Title: CSE1L Exportin-2 in Homo sapiens (entries 1 to 256 of 1282)

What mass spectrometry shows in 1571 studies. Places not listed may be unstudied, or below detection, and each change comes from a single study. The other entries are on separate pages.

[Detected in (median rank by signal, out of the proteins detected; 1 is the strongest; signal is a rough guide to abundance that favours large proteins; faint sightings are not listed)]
• peripheral blood leukemia cells [rank 12 of 5600 (3 studies, 10 to 13)]
• IMR-32 cells [rank 9 of 3200 (1 study)]
• peripheral blood AML blasts [rank 13 of 5500 (1 study)]
• WaGa cells (Homo sapiens with Merkel cell polyomavirus) [rank 12 of 4200 (1 study)]
• CD34+ bone marrow cells [rank 12 of 4100 (1 study)]
• BLM cells [rank 18 of 7700 (1 study)]
• C1R cells [rank 13 of 2200 (1 study)]
• intracellular in epithelial cells (Pseudomonas aeruginosa with Homo sapiens) [rank 20 of 4200 (1 study)]
• adipose-derived stem cells [rank 19 of 3100 (1 study)]
• menstrual blood-derived mesenchymal stem cells [rank 13 of 1300 (1 study)]
• SK-HEP-1 cells [rank 23 of 3600 (1 study)]
• 1321N1 cells [rank 40 of 11000 (1 study)]
• PNT1A cells [rank 31 of 5300 (1 study)]
• H1944 cells [rank 24 of 2700 (1 study)]
• Hs 766T cells [rank 23 of 2400 (2 studies, 20 to 26)]
• pancreatic stellate cells [rank 31 of 4200 (1 study)]
• COR-L24 cells [rank 44 of 8500 (1 study)]
• PeTa cells [rank 29 of 3700 (1 study)]
• P12-ICHIKAWA cells [rank 29 of 3300 (1 study)]
• CCRF-CEM cells [rank 31 of 3600 (1 study)]
• SK-MEL-147 cells [rank 46 of 8000 (1 study)]
• skin-derived mast cells [rank 33 of 4100 (1 study)]
• PL45 cells [rank 26 of 2500 (1 study)]
• PEER cells [rank 31 of 3400 (1 study)]
• alveolar type 2 epithelial cells [rank 29 of 2600 (1 study)]
• RC-K8 cells [rank 51 of 7800 (1 study)]
• H9 embryonic stem cells [rank 39 of 4600 (1 study)]
• HPDE cells [rank 30 of 2500 (1 study)]
• UM-UC-3 cells [rank 38 of 4100 (2 studies, 23 to 54)]
• MDA-MB-231-LM2 cells [rank 46 of 5600 (1 study)]
• ileum [rank 37 of 3500 (1 study)]
• LOUCY cells [rank 38 of 3600 (1 study)]
• frontal lobe [rank 35 of 3000 (1 study)]
• CuFi-5 cells [rank 40 of 3700 (1 study)]
• 451Lu cells [rank 42 of 4000 (1 study)]
• LS1034 cells [rank 60 of 7900 (1 study)]
• Huh7 xenograft tumor (Homo sapiens with Mus musculus) [rank 45 of 4400 (1 study)]
• cultured cancer cells [rank 62 of 8300 (1 study)]
• SUIT-2 cells [rank 34 of 2300 (2 studies, 33 to 34)]
• MOLT-16 cells [rank 41 of 3400 (1 study)]
• conventional CD4+ T cells [rank 41 of 3000 (1 study)]
• Capan-2 cells [rank 37 of 2400 (3 studies, 31 to 350)]
• KARPAS-45 cells [rank 45 of 3400 (1 study)]
• CD3+ T cells [rank 44 of 3100 (1 study)]
• NCI-H660 cells [rank 78 of 9500 (1 study)]
• C-28/I2 cells [rank 50 of 3800 (1 study)]
• regulatory T cells [rank 45 of 3100 (1 study)]
• umbilical cord blood [rank 39 of 2200 (1 study)]
• HBEC3-KT cells [rank 57 of 4600 (1 study)]
• OCI-Ly1 cells [rank 75 of 7900 (1 study)]
• low-grade serous ovarian cancer cells [rank 50 of 3400 (1 study)]
• liver sinusoidal endothelial cells [rank 72 of 6800 (1 study)]
• ERα-CALUX cells [rank 60 of 4700 (1 study)]
• SNU-C5 cells (Homo sapiens with Escherichia coli) [rank 88 of 9100 (1 study)]
• pancreatic ductal adenocarcinoma cells [rank 35 of 1400 (1 study)]
• cervical squamous cell carcinoma cells [rank 75 of 6300 (1 study)]
• MKL-1 cells (Homo sapiens with Merkel cell polyomavirus) [rank 59 of 3900 (1 study)]
• C3A cells [rank 56 of 3400 (1 study)]
• diffuse intrinsic pontine glioma cells [rank 49 of 2600 (1 study)]
• HPAF-II cells [rank 50 of 2700 (3 studies, 36 to 240)]
• PC-3 and PC-3M cells [rank 50 of 2600 (1 study)]
• HPB-ALL cells [rank 57 of 3200 (1 study)]
• BT12 cells [rank 49 of 2400 (1 study)]
• SNU-C5 cells [rank 91 of 8000 (1 study)]
• ALL-SIL cells [rank 60 of 3300 (1 study)]
• SKOV3-IP1 cells [rank 83 of 6300 (1 study)]
• RPTEC/TERT1 cells [rank 62 of 3300 (2 studies, 37 to 86)]
• PL-21 cells [rank 81 of 5700 (1 study)]
• enteroids [rank 85 of 6300 (1 study)]
• CFPAC-1 cells [rank 50 of 2200 (2 studies, 43 to 57)]
• podocytes [rank 56 of 2700 (2 studies, 52 to 59)]
• pancreatic tumor epithelium [rank 61 of 3200 (1 study)]
• PC-3 cells [rank 82 of 5800 (10 studies, middle half 62 to 140)]
• Ewing sarcoma cells [rank 94 of 7300 (1 study)]
• cerebellar white matter [rank 33 of 890 (1 study)]
• LM2 cells [rank 96 of 7400 (1 study)]
• jejunal enteroids [rank 92 of 6700 (1 study)]
• HSB-2 cells [rank 65 of 3300 (1 study)]
• cytotrophoblast progenitor cells [rank 62 of 2900 (1 study)]
• SK-BR-3 cells [rank 86 of 5600 (3 studies, 72 to 930)]
• iPS cells [rank 67 of 3400 (5 studies, 48 to 200)]
• N/TERT keratinocytes [rank 81 of 4700 (1 study)]
• RCC4 cells [rank 95 of 6300 (1 study)]
• ME-1 cells [rank 91 of 5800 (1 study)]
• lymphoblastoid cells [rank 72 of 3600 (2 studies, 48 to 97)]
• OECM-1 cells [rank 99 of 6700 (1 study)]
• Ewing sarcoma xenograft tumors (Homo sapiens with Mus musculus) [rank 91 of 5600 (1 study)]
• HPAC cells [rank 60 of 2400 (3 studies, 45 to 290)]
• bladder cancer cell lines [rank 86 of 4900 (1 study)]
• naive T cells [rank 91 of 5400 (1 study)]
• BT-474 cells [rank 95 of 5800 (4 studies, 19 to 150)]
• SIG-M5 cells [rank 95 of 5800 (1 study)]
• iPSC-derived cardiac cells [rank 100 of 6800 (1 study)]
• KYSE-270 cells [rank 120 of 8300 (1 study)]
• pancreatic ductal adenocarcinoma xenograft (Homo sapiens with Mus musculus) [rank 67 of 2800 (1 study)]
• ACH-3P cells [rank 65 of 2600 (1 study)]
• SCC13 cells [rank 85 of 4400 (1 study)]
• 1411H cells [rank 59 of 2100 (1 study)]
• Caco-2 cells [rank 87 of 4500 (7 studies, 59 to 230)]
• RS4;11 cells [rank 100 of 5800 (1 study)]
• Caco-2 cells (Homo sapiens with Severe acute respiratory syndrome coronavirus 2) [rank 94 of 5100 (4 studies, 63 to 760)]
• SNU-423 cells [rank 110 of 6600 (1 study)]
• memory T cells [rank 100 of 5500 (1 study)]
• MM6 cells [rank 100 of 5900 (1 study)]
• H4 neuroglioma cells [rank 80 of 3500 (1 study)]
• SKM-1 cells [rank 110 of 6000 (1 study)]
• cultured breast cell line [rank 120 of 6900 (1 study)]
• urothelial tumor cells [rank 85 of 3700 (1 study)]
• HFE cells [rank 57 of 1700 (1 study)]
• adipose tissue mast cells [rank 76 of 3000 (1 study)]
• UT-7 cells [rank 110 of 5900 (1 study)]
• melanoma tumor [rank 73 of 2700 (1 study)]
• TT cells [rank 130 of 8100 (1 study)]
• embryonic stem cells [rank 120 of 7100 (6 studies, 16 to 650)]
• U2OS cells [rank 100 of 5000 (19 studies, middle half 70 to 150)]
• GAMG cells [rank 120 of 7000 (2 studies, 71 to 180)]
• A549 cells (Homo sapiens with Influenza B virus) [rank 110 of 5300 (1 study)]
• K029A cells [rank 120 of 6600 (1 study)]
• A673 cells [rank 120 of 5900 (2 studies, 89 to 150)]
• neural stem cell spheroids [rank 79 of 2600 (1 study)]
• SET-2 cells [rank 120 of 5900 (1 study)]
• SU.86.86 cells [rank 140 of 7900 (1 study)]
• HepAD38 cells [rank 100 of 4400 (1 study)]
• jejunal mucosa [rank 130 of 6400 (1 study)]
• skin mast cells [rank 85 of 2900 (1 study)]
• NT2 cells [rank 120 of 6100 (2 studies, 23 to 230)]
• MCF7-TR cells [rank 90 of 3100 (1 study)]
• EOL-1 cells [rank 120 of 5900 (1 study)]
• NT2-D1 cells [rank 110 of 4800 (1 study)]
• KG-1 cells [rank 130 of 6000 (1 study)]
• JeKo-1 cells [rank 120 of 5500 (1 study)]
• ReN-derived astrocytes [rank 80 of 2300 (1 study)]
• SW1990 cells [rank 140 of 7000 (1 study)]
• U-87 MG cells [rank 120 of 5200 (4 studies, 81 to 360)]
• NCI-H292 cells [rank 75 of 2000 (1 study)]
• NALM-6 cells [rank 150 of 8100 (1 study)]
• activated CD4+ T cells [rank 100 of 3400 (1 study)]
• MFM223 and MDA-MB-231 cells [rank 140 of 6900 (1 study)]
• ML-2 cells [rank 130 of 5800 (1 study)]
• A549-hACE2 cells (Homo sapiens with Severe acute respiratory syndrome coronavirus 2) [rank 140 of 6700 (1 study)]
• OCI-AML5 cells [rank 140 of 5900 (1 study)]
• 293T cells (Homo sapiens with Severe acute respiratory syndrome coronavirus 2) [rank 150 of 7600 (1 study)]
• ovarian tumor [rank 150 of 7300 (3 studies, 140 to 560)]
• NB4 cells [rank 130 of 4900 (2 studies, 110 to 140)]
• iPSC-derived neural cells [rank 160 of 8300 (1 study)]
• HCCLM3 cells [rank 140 of 5800 (1 study)]
• ovarian clear cell carcinoma cells [rank 140 of 6100 (1 study)]
• urothelial tumoroids [rank 110 of 3800 (1 study)]
• A549-hACE2 cells [rank 150 of 6700 (1 study)]
• Mono-Mac-6 cells [rank 140 of 6000 (1 study)]
• BxPC-3 cells [rank 110 of 3300 (3 studies, 29 to 110)]
• CHME3 cells [rank 120 of 3800 (1 study)]
• SW48 cells [rank 110 of 3400 (1 study)]
• stem cell-derived cerebral organoids [rank 140 of 5600 (1 study)]
• naive pluripotent stem cells [rank 120 of 4300 (1 study)]
• A549 cells (Homo sapiens with Human adenovirus C serotype 5) [rank 140 of 5600 (1 study)]
• A375 cells [rank 140 of 5600 (14 studies, middle half 97 to 320)]
• A549 cells (Homo sapiens with Simian adenovirus Y25 with Severe acute respiratory syndrome coronavirus 2) [rank 160 of 6400 (1 study)]
• SK-N-BE(2) cells (Homo sapiens with Human alphaherpesvirus 3) [rank 140 of 5600 (1 study)]
• intestinal epithelial cell monolayers [rank 140 of 5500 (1 study)]
• pancreatic duct-like organoids [rank 140 of 5200 (2 studies, 18 to 260)]
• PLB-985 cells [rank 150 of 5900 (1 study)]
• 1BR3-hTERT cells [rank 170 of 7400 (1 study)]
• SD-1 cells [rank 150 of 5700 (1 study)]
• MDA-MB-468 cells [rank 150 of 5600 (5 studies, 39 to 220)]
• NIH:OVCAR-3 cells [rank 140 of 4900 (1 study)]
• VM-Cub-1 cells [rank 98 of 2400 (1 study)]
• NCI-H1568 cells [rank 170 of 7200 (1 study)]
• HUVEC-CS cells [rank 160 of 5900 (1 study)]
• Panc 10.05 cells [rank 150 of 5500 (1 study)]
• GSC456 glioblastoma stem cells [rank 170 of 7000 (1 study)]
• ChiPS4 cells [rank 130 of 3900 (1 study)]
• HEL92.1.7 cells [rank 160 of 5800 (1 study)]
• NCI-H1650 cells [rank 120 of 3300 (1 study)]
• differentiated neural progenitor cells [rank 160 of 5900 (1 study)]
• embryoid bodies [rank 180 of 7200 (1 study)]
• H1688 cells [rank 97 of 2200 (1 study)]
• SK-MEL-28 cells [rank 170 of 7000 (2 studies, 110 to 240)]
• MEL202 R625G-DEG cells [rank 190 of 7900 (1 study)]
• SiHa cells (Homo sapiens with Human papillomavirus type 16) [rank 130 of 3900 (1 study)]
• DLD-1 cells [rank 140 of 4200 (8 studies, middle half 64 to 260)]
• SUIT-2.028 cells [rank 89 of 1700 (1 study)]
• HCT116 cells [rank 150 of 5100 (34 studies, middle half 93 to 230)]
• circulating osteoprogenitor cells [rank 120 of 2900 (1 study)]
• A1847 cells [rank 140 of 4400 (1 study)]
• induced pluripotent stem cells [rank 180 of 7000 (20 studies, middle half 87 to 270)]
• BT-549 cells [rank 170 of 5900 (4 studies, 9 to 400)]
• HFE145 cells [rank 110 of 2400 (1 study)]
• iPSC-derived neuronal cells [rank 190 of 7600 (1 study)]
• jejunal enterocytes [rank 170 of 6200 (1 study)]
• placenta barrier model [rank 180 of 7000 (1 study)]
• KG-1a cells [rank 170 of 6000 (1 study)]
• HEK293 cells [rank 160 of 5500 (52 studies, middle half 110 to 280)]
• D283 Med cells [rank 220 of 9600 (1 study)]
• Patu-T cells [rank 120 of 2800 (1 study)]
• Expi293F cells [rank 130 of 3400 (1 study)]
• T24 cells [rank 120 of 3000 (3 studies, 79 to 1500)]
• TEX cells [rank 180 of 6800 (1 study)]
• cortical organoids [rank 160 of 4800 (5 studies, 120 to 260)]
• differentiated SH-SY5Y cells [rank 82 of 1300 (1 study)]
• LM3 cells [rank 160 of 5300 (1 study)]
• H1792 cells [rank 120 of 2900 (1 study)]
• LS180 cells [rank 240 of 11000 (1 study)]
• myotubes [rank 120 of 2500 (3 studies, 93 to 1200)]
• MCF7 and T47D cells [rank 200 of 7400 (1 study)]
• Caki-1 cells [rank 110 of 2200 (3 studies, 52 to 180)]
• MNT-1 cells [rank 180 of 5800 (2 studies, 93 to 260)]
• NB1 cells [rank 210 of 8300 (2 studies, 170 to 250)]
• dermal microvascular endothelial cells [rank 190 of 6700 (2 studies, 120 to 260)]
• osteosarcoma cells [rank 200 of 7100 (1 study)]
• LNCaP cells [rank 160 of 5000 (8 studies, middle half 110 to 220)]
• cancer cell lines [rank 200 of 6900 (2 studies, 110 to 280)]
• amniotic fluid cells [rank 120 of 2700 (1 study)]
• UPMD2 cells [rank 130 of 3200 (1 study)]
• H4 cells [rank 170 of 5100 (1 study)]
• triple-negative breast cancer cells [rank 110 of 2300 (1 study)]
• 786-O cells [rank 100 of 1900 (2 studies, 87 to 120)]
• RPE1 cells [rank 130 of 3000 (5 studies, 39 to 380)]
• NCI-H2030 cells [rank 180 of 5600 (2 studies, 47 to 320)]
• MIA PaCa-2 cells [rank 170 of 5100 (13 studies, middle half 86 to 360)]
• SW480 cells [rank 200 of 6500 (9 studies, middle half 110 to 250)]
• OV81.2 cells [rank 210 of 7200 (1 study)]
• MOLT-4 cells [rank 180 of 5600 (2 studies, 140 to 220)]
• induced regulatory T cells [rank 140 of 3500 (1 study)]
• OMM2.5 cells [rank 140 of 3400 (1 study)]
• neural stem cells [rank 230 of 8400 (2 studies, 140 to 310)]
• Calu-3 cells (Homo sapiens with Severe acute respiratory syndrome coronavirus 2) [rank 210 of 7400 (4 studies, 110 to 320)]
• SK-OV-3 cells [rank 170 of 4400 (4 studies, 34 to 340)]
• 293T cells [rank 180 of 5400 (2 studies, 160 to 210)]
• MDA-MB-231 cells [rank 160 of 4300 (38 studies, middle half 70 to 250)]
• RKO cells [rank 180 of 5200 (9 studies, middle half 110 to 270)]
• lymphoma cell lines [rank 240 of 9100 (1 study)]
• hESC-derived organoids [rank 220 of 7200 (1 study)]
• AsPC-1 cells [rank 160 of 4000 (3 studies, 63 to 320)]
• NCI-H1975 cells [rank 190 of 5500 (2 studies, 43 to 340)]
• MKN cells [rank 120 of 2200 (1 study)]
• iPSC-derived myoblasts [rank 200 of 5700 (1 study)]
• RERF-LC-KJ cells [rank 150 of 3300 (1 study)]
• VCaP cells [rank 210 of 6300 (2 studies, 120 to 290)]
• HEK293T cells (Homo sapiens with Severe acute respiratory syndrome coronavirus 2) [rank 190 of 5200 (1 study)]
• T-REx-293 cells [rank 220 of 7100 (2 studies, 58 to 380)]
• KM12L4a cells [rank 200 of 5600 (1 study)]
• Ishikawa cells [rank 190 of 5400 (2 studies, 16 to 370)]
• OE33 cells [rank 180 of 4600 (2 studies, 55 to 300)]
• Hep3B2.1-7 cells [rank 220 of 6600 (1 study)]
• trophoblast stem cells [rank 190 of 5200 (2 studies, 110 to 280)]
• SK-N-SH cells (Homo sapiens with Japanese encephalitis virus) [rank 150 of 3200 (1 study)]
• U1 cells (Homo sapiens with Human immunodeficiency virus 1) [rank 210 of 6400 (1 study)]
• KBM-7 cells [rank 230 of 7500 (1 study)]
• keratinocytes [rank 170 of 4100 (6 studies, 59 to 970)]
• RD cells [rank 240 of 7700 (2 studies, 210 to 280)]
• SW1710 cells [rank 140 of 2500 (1 study)]
• oocytes [rank 120 of 1900 (1 study)]
• UMRC-2 cells [rank 140 of 2400 (1 study)]
• SEM cells [rank 250 of 8100 (1 study)]
• melanoma [rank 240 of 7300 (3 studies, 87 to 1500)]